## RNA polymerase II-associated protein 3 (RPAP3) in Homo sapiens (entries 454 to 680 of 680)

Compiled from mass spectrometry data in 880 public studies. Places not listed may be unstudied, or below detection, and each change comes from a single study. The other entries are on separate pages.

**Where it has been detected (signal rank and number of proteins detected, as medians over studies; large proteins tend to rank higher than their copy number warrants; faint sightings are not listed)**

- HUVEC [rank 3400 of 7500 (4 studies, 2000 to 3900)]
- D283 Med cells [rank 3800 of 9600 (1 study)]
- HGEK-16 gingival keratinocytes (Homo sapiens with Aggregatibacter actinomycetemcomitans) [rank 2300 of 3300 (1 study)]
- ovarian tumor [rank 3400 of 7300 (3 studies, 3000 to 3700)]
- meibomian gland carcinoma cells [rank 2400 of 3800 (1 study)]
- SK-MEL-239 cells [rank 2700 of 4700 (1 study)]
- aortic endothelial cells [rank 3700 of 8600 (1 study)]
- Huh7 xenograft tumor (Homo sapiens with Mus musculus) [rank 2600 of 4400 (1 study)]
- CD4+CCR6+ T cells [rank 2800 of 5000 (1 study)]
- blood platelets [rank 2600 of 4100 (1 study)]
- IMR-90 cells [rank 3500 of 7500 (1 study)]
- patient-derived glioblastoma cells [rank 2600 of 4100 (1 study)]
- kidney endothelial cells [rank 3700 of 8500 (1 study)]
- activated CD4+ T cells [rank 2400 of 3400 (1 study)]
- CD34+ bone marrow cells [rank 2600 of 4100 (1 study)]
- KGN cells [rank 2600 of 4200 (2 studies, 2300 to 3000)]
- double-positive cells [rank 3100 of 5800 (1 study)]
- KM12SM cells [rank 3300 of 6700 (1 study)]
- neurons [rank 3100 of 5800 (1 study)]
- dental pulp stem cells [rank 2700 of 4400 (1 study)]
- bronchial epithelial cells (Homo sapiens with Severe acute respiratory syndrome-related coronavirus) [rank 3000 of 5400 (1 study)]
- nasal epithelium ALI culture [rank 2700 of 4300 (1 study)]
- midbrain organoids [rank 3200 of 6300 (1 study)]
- bronchial epithelial cells (Homo sapiens with Severe acute respiratory syndrome coronavirus 2) [rank 3000 of 5400 (1 study)]
- nasal epithelium ALI culture (Homo sapiens with Severe acute respiratory syndrome coronavirus 2) [rank 2700 of 4300 (1 study)]
- lung endothelial cells [rank 3800 of 8500 (1 study)]
- BLM cells [rank 3600 of 7700 (1 study)]
- metastatic pancreatic ductal adenocarcinoma tumor [rank 3500 of 7000 (1 study)]
- enteroids [rank 3300 of 6300 (1 study)]
- vertebra bone marrow [rank 3100 of 5400 (1 study)]
- breast tumor [rank 2800 of 4500 (2 studies, 2700 to 2900)]
- iPSC-derived cardiac cells [rank 3500 of 6800 (1 study)]
- tonsil [rank 3000 of 5000 (1 study)]
- synovial fibroblasts [rank 2700 of 4100 (2 studies, 1400 to 4000)]
- medulloblastoma [rank 3700 of 7700 (2 studies, 3100 to 4300)]
- colon goblet cells [rank 3500 of 6800 (1 study)]
- CaOV3 cells [rank 3000 of 5000 (1 study)]
- cardiac endothelial cells [rank 3900 of 8400 (1 study)]
- dermal lymphatic endothelial cells [rank 2900 of 4600 (1 study)]
- PEO1 cells [rank 3400 of 6300 (1 study)]
- blood outgrowth endothelial cells [rank 3900 of 8300 (1 study)]
- pelvis [rank 3200 of 5400 (1 study)]
- colorectal adenoma [rank 3400 of 6300 (2 studies, 3300 to 3500)]
- SCaBER cells [rank 3100 of 5400 (1 study)]
- KM12C cells [rank 3600 of 6800 (1 study)]
- microglia [rank 3700 of 7200 (1 study)]
- peripheral blood AML blasts [rank 3200 of 5500 (1 study)]
- lung microvascular endothelial cells [rank 2900 of 4600 (1 study)]
- colon mucosa [rank 3000 of 4600 (2 studies, 2800 to 3100)]
- heart left ventricle [rank 3600 of 6800 (2 studies, 3500 to 3700)]
- liver endothelial cells [rank 4000 of 8400 (1 study)]
- stem cell-derived islets [rank 3000 of 4700 (1 study)]
- HCC1937 cells [rank 2800 of 4100 (1 study)]
- umbilical vein endothelial cells [rank 3400 of 5900 (3 studies, 2500 to 3900)]
- HepAD38 cells [rank 2900 of 4400 (1 study)]
- articular chondrocytes [rank 3800 of 7200 (1 study)]
- kidney cortex [rank 3500 of 6200 (1 study)]
- granulosa cells [rank 3400 of 5700 (1 study)]
- liver metastasis [rank 3700 of 7000 (1 study)]
- NCI-H660 cells [rank 4500 of 9500 (1 study)]
- blastocyst [rank 3500 of 5800 (1 study)]
- SK-MEL-147 cells [rank 4100 of 8000 (1 study)]
- liver sinusoidal endothelial cells [rank 3800 of 6800 (1 study)]
- bone marrow mesenchymal stromal cells [rank 3500 of 5800 (1 study)]
- skin [rank 3400 of 5200 (1 study)]
- iPSC-derived endothelial cells [rank 3900 of 6700 (1 study)]
- bladder cancer cell lines [rank 3300 of 4900 (1 study)]
- medulloblastoma tumor [rank 4400 of 8300 (1 study)]
- patient-derived tumoroids [rank 3900 of 6600 (1 study)]
- endothelial colony forming cells [rank 4400 of 8300 (1 study)]
- skin organoid epidermis [rank 4100 of 7100 (1 study)]
- jejunal enteroids [rank 4000 of 6700 (1 study)]
- MFM223 and MDA-MB-231 cells [rank 4100 of 6900 (1 study)]
- monocyte-derived macrophages [rank 3700 of 5800 (4 studies, 3100 to 4000)]
- white matter [rank 4100 of 6900 (1 study)]
- iPSC-derived midbrain dopaminergic neurons [rank 4100 of 6800 (2 studies, 4000 to 4100)]
- iPSC-derived microglia [rank 4100 of 6700 (2 studies, 3700 to 4500)]
- proximal tubular epithelial cells [rank 4000 of 6400 (1 study)]
- intestinal epithelial cell monolayers [rank 3800 of 5500 (1 study)]
- pancreas [rank 4100 of 6300 (2 studies, 3900 to 4300)]
- cardiac organoids [rank 4200 of 6600 (1 study)]
- liver [rank 4400 of 6900 (2 studies, 3900 to 4800)]
- intestinal organoid monolayers (Homo sapiens with microbial community) [rank 4200 of 6300 (1 study)]
- organotypic epidermis [rank 4300 of 6700 (1 study)]
- NCI-H1975 cells [rank 4800 of 7900 (1 study)]
- hepatic stellate cells [rank 4300 of 6400 (1 study)]
- N/TERT-1 keratinocytes [rank 4700 of 6900 (1 study)]
- head and neck squamous cell carcinoma tumor [rank 6300 of 9200 (1 study)]

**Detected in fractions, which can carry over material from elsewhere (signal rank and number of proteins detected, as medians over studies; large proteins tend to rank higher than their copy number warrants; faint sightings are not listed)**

- Huh7 cells, cytoplasm [rank 560 of 5700 (1 study)]
- K562 cells, NP-40-soluble fraction [rank 610 of 5400 (1 study)]
- fibroblasts, cytosol (Homo sapiens with Murine respirovirus) [rank 680 of 5900 (1 study)]
- fibroblasts, cytosol [rank 700 of 6100 (1 study)]
- rhabdomyosarcoma cells, membranes [rank 900 of 4500 (1 study)]
- fibroblasts, organelles [rank 1200 of 6700 (1 study)]
- HEK293T cells, REEP5-positive ER membrane vesicles [rank 930 of 3700 (1 study)]
- fibroblasts, organelles (Homo sapiens with Murine respirovirus) [rank 1300 of 6700 (1 study)]
- A549 cells, early endosomes (Homo sapiens with Influenza A virus) [rank 1400 of 7400 (1 study)]
- A549 cells, late endosomes (Homo sapiens with Influenza A virus) [rank 1500 of 7200 (1 study)]
- HEK293 cells, cytosol [rank 1000 of 3500 (1 study)]
- HEK293T cells, microsomes [rank 1500 of 6400 (1 study)]
- HEK293 cells, soluble fraction [rank 1200 of 4300 (1 study)]
- HBEC34-KT cells, culture medium [rank 1400 of 5000 (1 study)]
- SW480 cells, culture medium [rank 1500 of 5100 (1 study)]

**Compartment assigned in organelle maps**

- cytosol, including cytoskeleton [HCC827 cells, NCI-H322 cells, U251 cells]
- nucleus [THP-1 cells]

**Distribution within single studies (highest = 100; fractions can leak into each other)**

- ACHN cells 100, Caki-1 cells 75, A-498 cells 27
- HEL92.1.7 cells 100, NB4 cells 93, SET-2 cells 90, ME-1 cells 87, down to HL-60 cells 46
- A375 cells 100, SK-MEL-3 cells 70, SK-MEL-1 cells 60, G-361 cells 59, down to RPMI-7951 cells 48
- HLE cells 100, HLF cells 81, Huh7 cells 60, HuH-6 cells 56, down to HepG2 cells 26
- HLE cells 100, HLF cells 80, Huh7 cells 60, PH5CH-LTm cells 58, down to HepG2 cells 26
- NCI-H23 cells culture medium 100, NCI-H1437 cells culture medium 51, NCI-H1975 cells culture medium 36
- NIH:OVCAR-3 cells 100, SK-OV-3 cells 86, A2780 cells 84, JHOC-5 cells 74, down to CaOV3 cells 50
- fractions of HEK293T cells: whole 100, microsomes 70, SEC61b-positive ER membrane vesicles 40

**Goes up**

- human 22Rv1 prostate cancer cells vs human RWPE-1 benign prostate epithelial cells; 22Rv1 prostate cancer cells vs benign RWPE-1 cells, both in MEM: 1.5-fold (n=3)
- human Calu-3 cells; SARS-CoV-2 infection (24 h) vs mock: 1.4-fold (n=3)
- primary chronic lymphocytic leukemia B cells from peripheral blood of patients, cultured ex vivo; 48 h after BCR stimulation vs before stimulation: 1.7-fold (n=6)
- colon tissue from colorectal cancer patients; colorectal cancer tumor vs adjacent normal tissue: 1.7-fold (n=45)
- human neocortex-derived neuroepithelial stem cell cultures; 30 days of differentiation vs undifferentiated stem cells: 3.5-fold (n=3)
- human neocortex-derived neuroepithelial stem cell cultures; 60 days of differentiation vs undifferentiated stem cells: 2.4-fold (n=3)
- human neocortex-derived neuroepithelial stem cell cultures; 90 days of differentiation vs undifferentiated stem cells: 2.2-fold (n=3)
- patient-derived GNS166 glioma stem cells cultured as adherent neural stem cell cultures; 5 µM FRB44 vs untreated: 1.5-fold (n=4)
- patient-derived GNS166 glioma stem cells cultured as adherent neural stem cell cultures; 5 µM FRB56 vs untreated: 1.6-fold (n=4)
- human induced pluripotent stem cells 201B7 vs human dermal fibroblasts HDF1388 in culture; iPSC 201B7 vs parental dermal fibroblasts: 1.7-fold (n=3)
- small extracellular vesicles from the supernatant of human iPSC-derived astrocytes; JC polyomavirus infection (day 14) vs mock infection: 1.6-fold (n=4)
- small extracellular vesicles from the supernatant of human iPSC-derived astrocytes; JC polyomavirus infection (day 21) vs mock infection: 1.7-fold (n=4)
- small extracellular vesicles from the supernatant of human iPSC-derived astrocytes; JC polyomavirus infection (day 28) vs mock infection: 2.1-fold (n=4)
- human K029A melanoma cells; chronic BRAF-inhibitor resistant vs parental, both DMSO-treated: 1.4-fold (n=3)
- liver tissue from patients with hepatocellular carcinoma; hepatocellular carcinoma tumor vs adjacent non-tumor tissue: 2.8-fold (n=124)
- laser-microdissected cells from formalin-fixed prostate tissue of a patient with signet ring cell carcinoma; signet ring carcinoma cells vs non-cancerous epithelial cells: 1.9-fold (n=3)
- human induced pluripotent stem cell-derived retinal pigment epithelium monolayers; 48 h after enzymatic dissociation vs undissociated monolayer: 1.4-fold (n=3)
- full-thickness skin biopsies from leg wounds of healthy older adults; 2 days after wounding vs 1 day after wounding: 1.6-fold (n=14)
- full-thickness skin biopsies from leg wounds of healthy older adults; 7 days after wounding vs 1 day after wounding: 1.5-fold (n=14)

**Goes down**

- human A549 lung carcinoma cells (lysate); actinomycin D + nutlin-3a vs untreated: 1.6-fold (n=3)
- human cerebral organoids derived from stem cells; day 25 vs day 0 of differentiation: 1.4-fold (n=4)
- human cerebral organoids derived from stem cells; day 70 vs day 0 of differentiation: 1.4-fold (n=4)
- human cerebral organoids derived from stem cells; day 120 vs day 0 of differentiation: 1.5-fold (n=4)
- 10-week cortical organoids differentiated from human induced pluripotent stem cells vs human induced pluripotent stem cells (UCLiOO017-A-1 line); cortical organoids (IDMA medium) vs undifferentiated iPSCs: 3.3-fold (n=3)
- 10-week cortical organoids differentiated from human induced pluripotent stem cells vs human induced pluripotent stem cells (UCLiOO017-A-1 line); cortical organoids (BrainPhys medium) vs undifferentiated iPSCs: 14-fold (n=3)
- embryoid bodies differentiated from human HS980 embryonic stem cells vs human HS980 embryonic stem cells; embryoid body differentiation vs undifferentiated stem cells: 1.4-fold (n=3)
- FACS-sorted erythroid cells from in vitro differentiation of human CD34+ hematopoietic stem and progenitor cells; orthochromatic stage vs polychromatophilic stage: 2.2-fold (n=4)
- esophageal biopsies from humans; Barrett's esophagus vs normal esophagus: 3.4-fold (n=5)
- human HEK293 cells; MRPS27 knockout vs wild type: 1.7-fold (n=4)
- human HEK293 cells; MRPS31 knockout vs wild type: 1.6-fold (n=4)
- human hematopoietic stem cells cultured ex vivo; day 11 vs day 7 of culture: 3.2-fold (n=4)
- human HMC3 microglial cells; narciclasine (24 h) vs DMSO: 2-fold (n=3)
- human hTERT RPE-1 retinal pigment epithelial cells; ionizing radiation-induced senescence vs proliferating cells: 1.6-fold (n=4)
- human imBMEP-A immortalized bone marrow erythroid progenitor cells; day 7 vs day 0 of differentiation: 7.4-fold (n=8)
- human hiPSC-derived Ngn2-induced neurons vs human hiPSCs; Ngn2-induced neurons (18 days) vs hiPSCs: 4.4-fold (n=2)
- H9 human embryonic stem cells differentiating into induced neurons by NGN2 induction; day 4 vs day 0 of neuronal differentiation: 1.6-fold (n=2)
- H9 human embryonic stem cells differentiating into induced neurons by NGN2 induction; day 6 vs day 0 of neuronal differentiation: 1.5-fold (n=2)
- H9 human embryonic stem cells differentiating into induced neurons by NGN2 induction; day 8 vs day 0 of neuronal differentiation: 1.7-fold (n=2)
- H9 human embryonic stem cells differentiating into induced neurons by NGN2 induction; day 10 vs day 0 of neuronal differentiation: 1.6-fold (n=2)
- H9 human embryonic stem cells differentiating into induced neurons by NGN2 induction; day 12 vs day 0 of neuronal differentiation: 1.7-fold (n=2)
- human iPSC-derived NGN2-induced glial-free excitatory neurons (igNeurons) differentiated from iPSCs; 9 days of differentiation vs undifferentiated iPSCs: 2-fold (n=3)
- human iPSC-derived cells carrying doxycycline-inducible NGN2, cultured feeder-free; day 7 of neuronal induction vs undifferentiated iPSCs: 1.8-fold (n=3)
- human iPSC-derived cells carrying doxycycline-inducible NGN2, cultured feeder-free; day 14 of neuronal induction vs undifferentiated iPSCs: 2.1-fold (n=3)
- human iPSC-derived cardiomyocytes; day 60 vs day 5 of maturation, wild type: 3.5-fold (n=3)
- human iPSC-derived cardiomyocytes; day 60 vs day 5 of maturation, cTnC D65A mutant: 2.2-fold (n=3)
- human KOLF2.1J iPSCs differentiated into neurons in culture; day 7 of neuronal differentiation vs undifferentiated iPSCs: 1.8-fold (n=5)
- human KOLF2.1J iPSCs differentiated into neurons in culture; day 14 of neuronal differentiation vs undifferentiated iPSCs: 1.7-fold (n=5)
- human KOLF2.1J iPSCs differentiated into neurons in culture; day 21 of neuronal differentiation vs undifferentiated iPSCs: 2.2-fold (n=5)
- human KOLF2.1J iPSCs differentiated into neurons in culture; day 28 of neuronal differentiation vs undifferentiated iPSCs: 1.7-fold (n=5)
- human NGN3-inducible iPSC-derived neurons (NGN3m line) differentiated in culture; day 5 vs day 0 of doxycycline-induced NGN3 differentiation: 2.7-fold (n=3)
- human NGN3-inducible iPSC-derived neurons (NGN3m line) differentiated in culture; day 5 vs day 3 of doxycycline-induced NGN3 differentiation: 2-fold (n=3)
- human iPSC-derived (KOLF2.1J) neurons differentiated for 21 days; HSV-1 (MOI 0.1, 5 days) vs mock infection: 1.8-fold (n=3)
- human iPSC-derived (KOLF2.1J) neurons differentiated for 21 days; HSV-1 (MOI 1, 5 days) vs mock infection: 1.7-fold (n=3)
- human Ff-I01 iPSCs differentiated into hepatocyte-like cells in 2D culture; day 7 of differentiation vs day 0 iPSCs: 2.4-fold (n=3)
- human Ff-I01 iPSCs differentiated into hepatocyte-like cells in 2D culture; day 9 of differentiation vs day 0 iPSCs: 2.3-fold (n=3)
- human Ff-I01 iPSCs differentiated into hepatocyte-like cells in 2D culture; day 11 of differentiation vs day 0 iPSCs: 2.2-fold (n=3)
- human Ff-I01 iPSCs differentiated into hepatocyte-like cells in 2D culture; day 13 of differentiation vs day 0 iPSCs: 2.8-fold (n=3); this study has 2 more such comparisons
- human jejunal enteroids derived from adult stem cells; apical-out suspension culture vs Matrigel culture, both in differentiation medium for 6 days: 3-fold (n=4)
- human K562 cells with SNORD127 gene inactivated; PMA vs untreated, in SNORD127-inactivated cells: 1.6-fold (n=3)
- immortalized human KM155C25 skeletal muscle satellite cells; differentiation day 2 (48 h) vs proliferating myoblasts (day -1): 1.3-fold (n=3)
- immortalized human KM155C25 skeletal muscle satellite cells; differentiation day 3 (72 h) vs proliferating myoblasts (day -1): 1.3-fold (n=3)
- human LUHMES cells differentiated towards neurons in culture; day 15 of differentiation vs day 0, wild type: 2.2-fold (n=3)
- human MCF7 breast cancer cells; long-term estrogen-deprived (LTED) cells in their own estrogen-free medium vs parental cells in normal medium: 1.5-fold (n=3)
- human MDA-MB-231 breast cancer cells; palbociclib (7 days) vs DMSO, in serum-containing medium: 1.6-fold (n=2)
- human MDA-MB-231 breast cancer cells; palbociclib (7 days) vs DMSO, serum-free medium for the last 24 h: 1.4-fold (n=3)
- human MOLM-14 acute myeloid leukemia cells; 100 nM crenolanib vs DMSO control: 1.4-fold (n=3)
- primary human myotubes differentiated in culture from skeletal muscle myoblasts in serum-free medium; day 10 vs day 1 of differentiation, with IGF1: 1.6-fold (n=4)
- pancreatic cells differentiated in vitro from human embryonic stem cell line HUES8; day 59 duct-like organoids vs day 13 pancreatic progenitors: 1.4-fold (n=3)
- human PaTu-8902 pancreatic cancer cells; 500 nM brequinar (7 days) vs DMSO: 1.3-fold (n=3)
- human ReNcell neural stem cells differentiated into neurons; day 3 vs day 0 of neuronal induction, 2D culture: 1.6-fold (n=2)
- human ReNcell neural stem cells differentiated into neurons; day 8 vs day 0 of neuronal induction, 2D culture: 1.7-fold (n=2)
- human ReNcell neural stem cells differentiated into neurons; day 18 vs day 0 of neuronal induction, 2D culture: 1.5-fold (n=2)
- human ReNcell neural stem cells differentiated into neurons; day 3 vs day 0 of neuronal induction, 3D culture: 1.5-fold (n=2); this study has 2 more such comparisons
- human SH-SY5Y neuroblastoma cells; retinoic acid (7 days) vs vehicle: quantified only in vehicle 7 d (n=3)
- human SH-SY5Y neuroblastoma cells; differentiated vs undifferentiated, wild type: 1.6-fold (n=3)
- human THP-1 cells; Semliki Forest virus infection vs mock: 1.5-fold (n=4)
- PMA-differentiated human THP-1 macrophages vs human THP-1 cells; PMA-differentiated M0 macrophages vs undifferentiated THP-1 monocytes: 1.6-fold (n=3)
- chromatin fraction of human U2OS cells; H2O2 (20 min) vs untreated: 1.7-fold (n=4)
- tissue-engineered human veins; reconditioning with whole blood vs decellularized: 1.4-fold (n=15)

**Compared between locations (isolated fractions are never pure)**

- Homo sapiens; primary adipocytes vs stromal vascular fraction: 5.7-fold higher (n=7)
- Homo sapiens CD4+ T cells; nucleus vs cytosol, resting cells: 2.6-fold lower (n=3)
- Homo sapiens CD4+ T cells; membrane/organelle fraction vs cytosol, resting cells: 1.8-fold lower (n=3)
- Homo sapiens cultured cells; nucleus vs cytoplasm in mock-infected cells: 5.9-fold lower (n=4)
- Homo sapiens; fibroblasts vs iPSCs: 1.6-fold lower (n=3)
- Homo sapiens; foreskin fibroblasts vs H9 embryonic stem cells: 1.4-fold lower (n=3)
- Homo sapiens; foreskin fibroblasts vs HS980 embryonic stem cells: 1.5-fold lower (n=3)
- Homo sapiens HEK293F cells; nuclear fraction vs cytoplasmic fraction: 4-fold lower (n=4)
- human HEK293T cells expressing cleavable epitope-tagged SEC61b; microsomes vs cell lysate: 1.4-fold lower (n=3)
- Homo sapiens; HepG2 cells vs PH5CH hepatocytes: 1.9-fold lower (n=3)
- Homo sapiens; HLE cells vs PH5CH hepatocytes: 1.9-fold higher (n=3)
- Homo sapiens iPSC-derived cortical neurons; neurites vs somata, wild-type ZNF804A: 1.6-fold higher (n=5)
- human neural stem cells; nucleus vs whole cell input: 1.6-fold lower (n=4)
- human neural stem cells; nucleus vs cytosol: 1.9-fold lower (n=4)
- Homo sapiens; skull vs pelvis: 1.5-fold higher (n=15)

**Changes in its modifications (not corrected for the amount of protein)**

- S116 phosphorylation (Q9H6T3): human OVCAR5 ovarian cancer cells; cisplatin for 24 h vs untreated, V5 control cells: quantified only in V5 cisplatin 24h (n=4)
- S116 phosphorylation (Q9H6T3): human SW-480 colorectal adenocarcinoma cells; LB-100 (4 µM, 12 h) vs untreated: 4.2-fold lower (n=4)
- S116 and/or S119 and/or S121 phosphorylation (Q9H6T3): differentiated human SGBS adipocytes at day 12; 2 µM rosiglitazone vs solvent control: 1.8-fold higher (n=4)
- S116 and/or S119 and/or S121 phosphorylation (Q9H6T3): differentiated human SGBS adipocytes at day 12 vs human SGBS preadipocytes; differentiated adipocytes (solvent) vs preadipocytes: 2.5-fold lower (n=4)
- S119 phosphorylation (Q9H6T3): human OVCAR5 ovarian cancer cells; cisplatin for 24 h vs untreated, V5-CT45 cells: quantified only in CT45 cisplatin 24h (n=4)
- S119 phosphorylation (Q9H6T3): human SW-480 colorectal adenocarcinoma cells; LB-100 (4 µM, 12 h) vs untreated: 3.1-fold lower (n=4)
- S121 phosphorylation (Q9H6T3): human SW-480 colorectal adenocarcinoma cells; LB-100 (4 µM, 12 h) vs untreated: 2.9-fold lower (n=4)
- S480 phosphorylation (Q9H6T3): human SU-DHL-4 cells; additional 10% serum (10 min) vs untreated: 300-fold higher (n=4)
- S481 phosphorylation (Q9H6T3): human cardiac myocytes (HCM) in culture; 10% serum (10 min) vs untreated: 12-fold higher (n=4)
- S481 phosphorylation (Q9H6T3): human pluripotent stem cells differentiating into cerebral organoids; 8 days vs 0 min of differentiation: 1.4-fold lower (n=4)
- S481 phosphorylation (Q9H6T3): human SW-480 colorectal adenocarcinoma cells; LB-100 (4 µM, 12 h) vs untreated: 2-fold higher (n=4)
- S481 phosphorylation (Q9H6T3): human U937 cells (control clones); TNF (3 h) vs DMSO vehicle: 2.3-fold higher (n=7)
- S481 phosphorylation (Q9H6T3): human U937 cells (control clones); TNF plus Smac mimetic plus IDN-6556 vs TNF plus Smac mimetic (3 h): 2.5-fold lower (n=7)
- S507 phosphorylation (Q9H6T3): human retinal pigment epithelial cells; okadaic acid vs untreated: 2.8-fold higher (n=3)
- S513 phosphorylation (Q9H6T3): human BT-474 cells; 10% serum (10 min) vs untreated: 2.8-fold lower (n=4)
- S513 phosphorylation (Q9H6T3): human cardiac myocytes (HCM) in culture; 10% serum (10 min) vs untreated: 1.7-fold lower (n=4)
- S513 phosphorylation (Q9H6T3): human MIA PaCa-2 cells; 10% serum (10 min) vs untreated: 7.5-fold lower (n=4)
- S87 phosphorylation (Q9H6T3): human BL-2 Burkitt lymphoma cells; 30 min anti-IgM stimulation vs unstimulated, both with DMSO solvent: 2-fold higher (n=2)
- T111 phosphorylation (Q9H6T3): human A549-ACE2 cells; SARS-CoV-2 infection (24 h) vs mock: 6.3-fold higher (n=3)
- Y90 phosphorylation (Q9H6T3): human K562 chronic myeloid leukemia cells and their imatinib-resistant derivative ImR; imatinib vs untreated in K562: 2-fold higher (n=4)